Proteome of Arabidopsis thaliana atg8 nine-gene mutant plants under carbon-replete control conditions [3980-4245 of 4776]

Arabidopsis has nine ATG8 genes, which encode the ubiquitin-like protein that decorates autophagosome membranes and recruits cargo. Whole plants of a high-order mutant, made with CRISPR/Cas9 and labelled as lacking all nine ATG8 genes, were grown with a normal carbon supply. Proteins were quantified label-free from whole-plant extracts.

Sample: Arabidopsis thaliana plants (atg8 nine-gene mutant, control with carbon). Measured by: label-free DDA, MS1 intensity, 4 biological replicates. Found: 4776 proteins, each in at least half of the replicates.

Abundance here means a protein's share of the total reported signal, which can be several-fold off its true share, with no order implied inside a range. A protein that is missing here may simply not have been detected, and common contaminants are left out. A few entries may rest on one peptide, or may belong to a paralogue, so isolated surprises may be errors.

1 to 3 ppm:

| Symbol | Accession | Protein name |
| --- | --- | --- |
| AAK6 | Q9FJI1 | Adenylate kinase isoenzyme 6 homolog |
| ABCC14 | Q9LZJ5 | ABC transporter C family member 14 |
| ACA8 | Q9LF79 | Calcium-transporting ATPase 8, plasma membrane-type |
| ACL5 | Q9S7X6 | Thermospermine synthase ACAULIS5 |
| ACP3 | P25702 | Acyl carrier protein 3, chloroplastic |
| ACX1.2 | Q9ZQP2 | Putative peroxisomal acyl-coenzyme A oxidase 1.2 |
| AGD12 | Q9FVJ3 | ADP-ribosylation factor GTPase-activating protein AGD12 |
| AHP5 | Q8L9T7 | Histidine-containing phosphotransfer protein 5 |
| AIH | Q8GWW7 | Agmatine deiminase |
| ALA3 | Q9XIE6 | Phospholipid-transporting ATPase 3 |
| ALDH22A1 | Q0WSF1 | Aldehyde dehydrogenase 22A1 |
| ALF4 | Q84VX3 | Aberrant root formation protein 4 |
| AOC3 | Q9LS01 | Allene oxide cyclase 3, chloroplastic |
| ARAC3 | Q38912 | Rac-like GTP-binding protein ARAC3 |
| ARC6 | Q9FIG9 | Protein ACCUMULATION AND REPLICATION OF CHLOROPLASTS 6, chloroplastic |
| At1g02020 | AT1G02020 | Nitroreductase family protein |
| At1g08050 | AT1G08050 | T6D22.13 |
| At1g08940 | O04035 | Phosphoglycerate mutase-like protein AT74H |
| At1g12830 | AT1G12830 | F13K23.8 protein |
| At1g13730 | AT1G13730 | At1g13730 |
| At1g14205 | AT1G14205 | Ribosomal L18p/L5e family protein |
| At1g16700 | Q9FX83 | NADH dehydrogenase [ubiquinone] iron-sulfur protein 8-B, mitochondrial |
| At1g20760 | AT1G20760 | Arabidopsis thaliana EH domain containing protein 1 |
| At1g21770 | AT1G21770 | Acyl-CoA N-acyltransferases (NAT) superfamily protein |
| At1g22510 | AT1G22510 | E3 ubiquitin-protein ligase RNF170 |
| At1g28660 | Q9FPE4 | GDSL esterase/lipase At1g28660 |
| At1g35220 | AT1G35220 | FAM91 carboxy-terminus protein |
| At1g48460 | AT1G48460 | Uncharacterized protein |
| At1g52600 | AT1G52600 | Signal peptidase complex catalytic subunit SEC11 |
| At1g56220 | Q8LD26 | Dormancy-associated protein homolog 3 |
| AT1G60850.1 | AT1G60850.1 |  |
| At1g68680 | AT1G68680 | At1g68680 |
| At1g69340 | AT1G69340 | (thale cress) hypothetical protein |
| At1g71170 | Q9C991 | Probable 3-hydroxyisobutyrate dehydrogenase-like 2, mitochondrial |
| At1g71500 | AT1G71500 | PhotoSystem B protein 33, Light-harvesting-like 8 |
| At1g71750 | AT1G71750 | Hypoxanthine-guanine phosphoribosyltransferase |
| At1g72230 | AT1G72230 | (thale cress) hypothetical protein |
| At1g75460 | AT1G75460 | ATP-dependent protease La (LON) domain protein |
| At1g76760 | Q6NPF9 | Thioredoxin Y1, chloroplastic |
| At1g80630 | AT1G80630 | (thale cress) hypothetical protein |
| At1g80930 | AT1G80930 | At1g80930/F23A5_23 |
| AT2G04280.1 | AT2G04280.1 | At2g04280 |
| At2g06500 | AT2G06500 | Ac-like transposase |
| At2g13440 | AT2G13440 | Glucose-inhibited division family A protein |
| At2g16940 | AT2G16940 | CC1- LIKE SPLICING FACTOR |
| At2g18400 | AT2G18400 | Putative ribosomal protein L6 |
| At2g24420 | AT2G24420 | AT2G24420 protein |
| At2g26730 | O48788 | Probable inactive receptor kinase At2g26730 |
| At2g28450 | Q8L7S3 | Zinc finger CCCH domain-containing protein 24 |
| At2g38680 | AT2G38680 | 5'-nucleotidase |
| AT2G40316.1 | AT2G40316.1 |  |
| At2g40730 | AT2G40730 | cytoplasmic tRNA export protein |
| At2g44925 | AT2G44925 | Uncharacterized protein |
| At3g01980 | AT3G01980 | NAD(P)-binding Rossmann-fold superfamily protein |
| At3g05190 | Q8W0Z7 | Branched-chain-amino-acid aminotransferase-like protein 1 |
| At3g08780 | AT3G08780 | AT3g08780/F17O14_25 |
| At3g08860 | Q9SR86 | Alanine--glyoxylate aminotransferase 2 homolog 3, mitochondrial |
| At3g11230 | Q9C777 | Protein yippee-like At3g11230 |
| AT3G11450.1 | AT3G11450.1 | ZUOTIN-RELATED FACTOR 1a, gonidialess A/Zuotin related factor A1 |
| AT3G11950.3 | AT3G11950.3 |  |
| At3g12030 | AT3G12030 | Calcium load-activated calcium channel |
| At3g12180 | Q9C7D7 | Protein cornichon homolog 1 |
| At3g12760 | AT3G12760 | Defective in cullin neddylation protein |
| At3g13940 | AT3G13940 | DNA binding / DNA-directed RNA polymerase |
| At3g15610 | AT3G15610 | Serine-threonine kinase receptor-associated protein |
| At3g16760 | AT3G16760 | At3g16760 |
| At3g19508 | Q1G3M2 | LYR motif-containing protein At3g19508 |
| At3g23510 | AT3G23510 | Amine oxidase domain-containing protein |
| At3g46220 | Q9LX73 | E3 UFM1-protein ligase 1 homolog |
| At3g49725 | Q0WTB4 | GTP-binding protein At3g49725, chloroplastic |
| At3g50300 | AT3G50300 | HXXXD-type acyl-transferase family protein |
| At3g52470 | AT3G52470 | (thale cress) hypothetical protein |
| At3g55160 | AT3G55160 | Thyroid Adenoma Associated |
| At3g55430 | AT3G55430 | glucan endo-1,3-beta-D-glucosidase |
| At3g60340 | AT3G60340 | Palmitoyl-protein thioesterase 1 |
| At3g61490 | AT3G61490 | Polygalacturonase Clade F 9 |
| At4g01700 | AT4G01700 | Glycoside hydrolase family 19 catalytic domain-containing protein |
| At4g07820 | AT4G07820 | (thale cress) hypothetical protein |
| At4g11860 | AT4G11860 | Uncharacterized protein AT4g11860 |
| At4g12590 | AT4G12590 | ER membrane protein complex subunit 3 |
| AT4G14000.1 | AT4G14000.1 |  |
| At4g14600 | Q8VXX9 | Bet1-like protein At4g14600 |
| At4g16180 | AT4G16180 | Uncharacterized protein |
| At4g17085 | AT4G17085 | Membrane lipoprotein |
| At4g20930 | Q9SUC0 | Probable 3-hydroxyisobutyrate dehydrogenase, mitochondrial |
| AT4G21445.1 | AT4G21445.1 | CHLORORESPIRATORY REDUCTION 9 |
| At4g21660 | AT4G21660 | Spliceosome associated protein-like |
| At4g22000 | AT4G22000 | (thale cress) hypothetical protein |
| At4g24350 | AT4G24350 | Phosphorylase superfamily protein |
| At4g27120 | Q94C53 | DDRGK domain-containing protein 1 |
| At4g28300 | AT4G28300 | Formin-like protein (DUF1421) |
| At4g39680 | AT4G39680 | SAP domain-containing protein |
| At4g39820 | AT4G39820 | Uncharacterized protein At4g39820 |
| AT4G39960.2 | AT4G39960.2 | DNA J protein A5 |
| At5g03370 | AT5G03370 | acylphosphatase |
| At5g03460 | AT5G03460 | (thale cress) hypothetical protein |
| AT5G05520.1 | AT5G05520.1 |  |
| AT5G06260.1 | AT5G06260.1 | oxidation resistance 3 |
| At5g14790 | AT5G14790 | TOG domain-containing protein |
| At5g17840 | AT5G17840 | (thale cress) hypothetical protein |
| At5g20180 | AT5G20180 | Ribosomal protein |
| AT5G25780.1 | AT5G25780.1 | eukaryotic translation initiation factor 3B-2, EUKARYOTIC TRANSLATION INITIATION FACTOR 3B |
| At5g34940 | Q9FZP1 | Heparanase-like protein 3 |
| AT5G39600.1 | AT5G39600.1 |  |
| At5g45920 | Q6NMR9 | GDSL esterase/lipase At5g45920 |
| AT5G46020.1 | AT5G46020.1 | MUtant, Snc1-Enhancing, 7 |
| At5g48440 | AT5G48440 | FAD-dependent oxidoreductase domain-containing protein 1 |
| At5g51840 | AT5G51840 | RAB6-interacting golgin |
| At5g53970 | Q9FN30 | Probable aminotransferase TAT2 |
| At5g55125 | AT5G55125 | Ribosomal protein L31 |
| At5g55140 | AT5G55140 | Large ribosomal subunit protein uL30m |
| At5g56570 | Q9FJV1 | F-box/FBD/LRR-repeat protein At5g56570 |
| At5g56730 | Q9FJT9 | Zinc protease PQQL-like |
| At5g56900 | Q84WU9 | Zinc finger CCCH domain-containing protein 64 |
| At5g63100 | AT5G63100 | S-adenosyl-L-methionine-dependent methyltransferases superfamily protein |
| ATG18A | Q93VB2 | Autophagy-related protein 18a |
| ATHB-9 | O04292 | Homeobox-leucine zipper protein ATHB-9 |
| BCAT2 | Q9M439 | Branched-chain-amino-acid aminotransferase 2, chloroplastic |
| CAMTA2 | Q6NPP4 | Calmodulin-binding transcription activator 2 |
| CB5-A | Q9FDW8 | Cytochrome b5 isoform A |
| CCaP3 | Q9LX34 | Cytosolic calcium-binding protein 3 |
| CCD8 | Q8VY26 | Carotenoid cleavage dioxygenase 8, chloroplastic |
| CCR4-4 | A8MS41 | Carbon catabolite repressor protein 4 homolog 4 |
| CDC5 | P92948 | Cell division cycle 5-like protein |
| CJD1 | Q93WG3 | Protein CHLOROPLAST J-LIKE DOMAIN 1, chloroplastic |
| CM3 | Q9C544 | Chorismate mutase 3, chloroplastic |
| CRWN4 | Q9FLH0 | Protein CROWDED NUCLEI 4 |
| CSLE1 | Q8VZK9 | Cellulose synthase-like protein E1 |
| CSY5 | Q9M1D3 | Citrate synthase 5, mitochondrial |
| CTL1 | Q9MA41 | Chitinase-like protein 1 |
| CYP22 | Q9ZVJ4 | Peptidyl-prolyl cis-trans isomerase CYP22 |
| CYP89A2 | Q42602 | Cytochrome P450 89A2 |
| CYP97C1 | Q6TBX7 | Carotene epsilon-monooxygenase, chloroplastic |
| DABB1 | Q9SYD8 | Stress-response A/B barrel domain-containing protein DABB1 |
| DAR1 | Q8W4F0 | Protein DA1-related 1 |
| DEGP8 | Q9LU10 | Protease Do-like 8, chloroplastic |
| DEK3 | Q9SUA1 | DEK domain-containing chromatin-associated protein 3 |
| DIN4 | Q9LDY2 | 2-oxoisovalerate dehydrogenase subunit beta 2, mitochondrial |
| DIR14 | Q9T019 | Dirigent protein 14 |
| DMR6 | Q9FLV0 | Protein DOWNY MILDEW RESISTANCE 6 |
| DSS1(V) | Q9FL96 | Protein DSS1 HOMOLOG ON CHROMOSOME V |
| DTX35 | F4JTB3 | Protein DETOXIFICATION 35 |
| DWA2 | Q6NPN9 | WD repeat-containing protein DWA2 |
| DYW7 | Q9FXH1 | Pentatricopeptide repeat-containing protein At1g19720 |
| ECA2 | O23087 | Calcium-transporting ATPase 2, endoplasmic reticulum-type |
| ECHIA | Q6NL24 | Probable enoyl-CoA hydratase 1, peroxisomal |
| ERDJ2B | F4JIN3 | DnaJ protein ERDJ2B |
| EZA1 | Q9ZSM8 | Histone-lysine N-methyltransferase EZA1 |
| FAAH | Q7XJJ7 | Fatty acid amide hydrolase |
| FD2 | P16972 | Ferredoxin-2, chloroplastic |
| FKBP16-4 | Q9SR70 | Peptidyl-prolyl cis-trans isomerase FKBP16-4, chloroplastic |
| FLA11 | Q8LEJ6 | Fasciclin-like arabinogalactan protein 11 |
| FMOGS-OX4 | Q93Y23 | Flavin-containing monooxygenase FMO GS-OX4 |
| FTSHI4 | F4KF14 | Probable inactive ATP-dependent zinc metalloprotease FTSHI 4, chloroplastic |
| GAUT1 | Q9LE59 | Polygalacturonate 4-alpha-galacturonosyltransferase |
| GGH3 | Q9ZV85 | Probable gamma-glutamyl hydrolase 3 |
| GPT1 | Q9M5A9 | Glucose-6-phosphate/phosphate translocator 1, chloroplastic |
| GRXC5 | Q8GWS0 | Glutaredoxin-C5, chloroplastic |
| GSTU18 | Q9FUS9 | Glutathione S-transferase U18 |
| GULLO2 | Q6NQ66 | L-gulonolactone oxidase 2 |
| HEMA1 | P42804 | Glutamyl-tRNA reductase 1, chloroplastic |
| HOL2 | O80562 | Probable thiol methyltransferase 1 |
| HSP18.1 | P19037 | 18.1 kDa class I heat shock protein |
| HY2 | Q9SR43 | Phytochromobilin:ferredoxin oxidoreductase, chloroplastic |
| INVA | Q9FXA8 | Alkaline/neutral invertase A, mitochondrial |
| INVB | Q9SW48 | Probable alkaline/neutral invertase B |
| IQD32 | Q9FXI5 | Protein IQ-DOMAIN 32 |
| ISA2 | Q8L735 | Isoamylase 2, chloroplastic |
| ISPD | P69834 | 2-C-methyl-D-erythritol 4-phosphate cytidylyltransferase, chloroplastic |
| IYO | Q8GYU3 | Transcriptional elongation regulator MINIYO |
| JMJ21 | Q9M9E8 | Lysine-specific demethylase JMJ21 |
| KAT1 | Q8LF48 | 3-ketoacyl-CoA thiolase 1, peroxisomal |
| KCS19 | Q9LZ72 | 3-ketoacyl-CoA synthase 19 |
| LARP1B | Q8RWR2 | La-related protein 1B |
| LCB1 | Q94IB8 | Long chain base biosynthesis protein 1 |
| LRR-RLK | C0LGN2 | Probable leucine-rich repeat receptor-like serine/threonine-protein kinase At3g14840 |
| LTP3 | Q9LLR7 | Non-specific lipid-transfer protein 3 |
| MAMYB | Q9ASQ2 | Transcription factor MAMYB |
| MAP1B | Q9FV52 | Methionine aminopeptidase 1B, chloroplastic |
| MCM3 | Q9FL33 | DNA replication licensing factor MCM3 |
| MCM6 | F4KAB8 | DNA replication licensing factor MCM6 |
| MES17 | Q9SG92 | Methylesterase 17 |
| MPK2 | Q39022 | Mitogen-activated protein kinase 2 |
| MSD2 | Q9LYK8 | Superoxide dismutase [Mn] 2, mitochondrial |
| MSRA3 | Q9LY14 | Peptide methionine sulfoxide reductase A3 |
| NAS4 | Q9C7X5 | Probable nicotianamine synthase 4 |
| NHL1 | Q9SRN0 | NDR1/HIN1-like protein 1 |
| NOP2C | Q84MA1 | rRNA (cytosine-C(5))-methyltransferase NOP2C |
| NRPB7 | P38421 | DNA-directed RNA polymerase II subunit 7 |
| NUDT20 | Q8VXZ0 | Nudix hydrolase 20, chloroplastic |
| NUDT25 | Q9C6Z2 | Nudix hydrolase 25 |
| ORRM2 | Q9FIU6 | Organelle RRM domain-containing protein 2, mitochondrial |
| PAI2 | Q42527 | N-(5'-phosphoribosyl)anthranilate isomerase 2, chloroplastic |
| PAM16L2 | Q93VV9 | Mitochondrial import inner membrane translocase subunit PAM16 like 2 |
| PAS1 | Q7DMA9 | Peptidyl-prolyl cis-trans isomerase PASTICCINO1 |
| PCMP-H66 | Q9ZQE5 | Pentatricopeptide repeat-containing protein At2g15690, mitochondrial |
| PDK | Q9SBJ1 | [Pyruvate dehydrogenase (acetyl-transferring)] kinase, mitochondrial |
| PEL1 | Q9ZT87 | Protein PELOTA 1 |
| PER51 | Q9SZE7 | Peroxidase 51 |
| PER56 | Q9LXG3 | Peroxidase 56 |
| PEX11A | Q9FZF1 | Peroxisomal membrane protein 11A |
| PEX11E | Q84JW1 | Peroxisomal membrane protein 11E |
| PHB4 | Q9LK25 | Prohibitin-4, mitochondrial |
| PME17 | O22149 | Probable pectinesterase/pectinesterase inhibitor 17 |
| PNG1 | Q9FGY9 | Peptide-N(4)-(N-acetyl-beta-glucosaminyl)asparagine amidase |
| PP2A3 | Q07100 | Serine/threonine-protein phosphatase PP2A-3 catalytic subunit |
| PPA5 | O82597 | Soluble inorganic pyrophosphatase 5 |
| PRA1E | Q9FRR1 | PRA1 family protein E |
| psbL | P60129 | Photosystem II reaction center protein L |
| PTAC6 | Q9XI19 | PLASTID TRANSCRIPTIONALLY ACTIVE protein 6, chloroplastic |
| PTI11 | Q8H1G6 | PTI1-like tyrosine-protein kinase 1 |
| PU1 | Q8GTR4 | Pullulanase 1, chloroplastic |
| PUX11 | Q9ZW74 | Plant UBX domain-containing protein 11 |
| PUX3 | Q9SUG6 | Plant UBX domain-containing protein 3 |
| PYL2 | O80992 | Abscisic acid receptor PYL2 |
| QWRF3 | Q8S8I1 | QWRF motif-containing protein 3 |
| RABF1 | Q9CB01 | Ras-related protein RABF1 |
| RANGAP2 | Q9M651 | RAN GTPase-activating protein 2 |
| RDL5 | Q9SUS9 | Probable cysteine protease RDL5 |
| RLP4 | F4HWL3 | Receptor-like protein 4 |
| RPL18A | O22254 | Large ribosomal subunit protein eL18z |
| RPOT1 | P92969 | DNA-directed RNA polymerase 1, mitochondrial |
| RPS7 | P92557 | Small ribosomal subunit protein uS7m |
| RRP41 | Q9SP08 | Exosome complex component RRP41 homolog |
| RRP44A | Q9SHL7 | Exosome complex exonuclease RRP44 homolog A |
| SAL3 | Q8GY63 | Probable 3'(2'),5'-bisphosphate nucleotidase 3 |
| SARD4 | Q9FLY0 | Protein SAR DEFICIENT 4 |
| SBT2.6 | Q9SZV5 | Subtilisin-like protease SBT2.6 |
| SCPL54 | Q9FFB2 | Putative serine carboxypeptidase-like 54 |
| SF1 | Q9LU44 | Splicing factor-like protein 1 |
| SFR2 | Q93Y07 | Galactolipid galactosyltransferase SFR2, chloroplastic |
| SK2 | Q8GY88 | Shikimate kinase 2, chloroplastic |
| SRK2C | Q9M9E9 | Serine/threonine-protein kinase SRK2C |
| SRK2I | Q39193 | Serine/threonine-protein kinase SRK2I |
| SSL5 | Q9CAZ7 | Protein STRICTOSIDINE SYNTHASE-LIKE 5 |
| STR11 | Q0WWT7 | Rhodanese-like domain-containing protein 11, chloroplastic |
| STR15 | Q38853 | Rhodanese-like domain-containing protein 15, chloroplastic |
| SUS3 | Q9M111 | Sucrose synthase 3 |
| SYP61 | Q946Y7 | Syntaxin-61 |
| SYT5 | Q8L706 | Synaptotagmin-5 |
| TAP46 | Q8LDQ4 | PP2A regulatory subunit TAP46 |
| TEB | O22940 | Protein TEEBE |
| TFCE | Q8GRL7 | Tubulin-folding cofactor E |
| TFIIA-S | Q39236 | Transcription initiation factor IIA subunit 2 |
| THA8 | Q9LVW6 | Protein THYLAKOID ASSEMBLY 8, chloroplastic |
| TL20.3 | Q8H1Q1 | Thylakoid lumenal protein TL20.3, chloroplastic |
| TMK4 | Q9LK43 | Receptor-like kinase TMK4 |
| TOPP4 | P48484 | Serine/threonine-protein phosphatase PP1 isozyme 4 |
| TOPP6 | P48486 | Serine/threonine-protein phosphatase PP1 isozyme 6 |
| TOR1 | Q9T041 | Microtubule-associated protein TORTIFOLIA1 |
| TTG1 | Q9XGN1 | Protein TRANSPARENT TESTA GLABRA 1 |
| UBC14 | P42747 | Ubiquitin-conjugating enzyme E2 14 |
| UBC3 | P42746 | Ubiquitin-conjugating enzyme E2 3 |
| UGT74E2 | Q9SYK9 | UDP-glycosyltransferase 74E2 |
| UGT76E11 | Q9SNB1 | UDP-glycosyltransferase 76E11 |
| UKL1 | Q9FKS0 | Uridine/cytidine kinase UKL1, chloroplastic |
| UMK1 | Q8VY84 | Probable UMP-CMP kinase 1 |
| UPL6 | Q8RWB8 | E3 ubiquitin-protein ligase UPL6 |
| UPM1 | Q42606 | S-adenosyl-L-methionine-dependent uroporphyrinogen III methyltransferase, chloroplastic |
| VCR | Q9LTT9 | Varicose-related protein |
| VPS37-2 | Q3EBL9 | Vacuolar protein-sorting-associated protein 37 homolog 2 |
| VPS54 | F4JT76 | Vacuolar protein sorting-associated protein 54, chloroplastic |
| VTI11 | Q9SEL6 | Vesicle transport v-SNARE 11 |
| WAT1 | Q94AP3 | Protein WALLS ARE THIN 1 |
| YAK1 | Q8RWH3 | Dual specificity protein kinase YAK1 homolog |
| ZFN1 | Q8GXX7 | Zinc finger CCCH domain-containing protein 33 |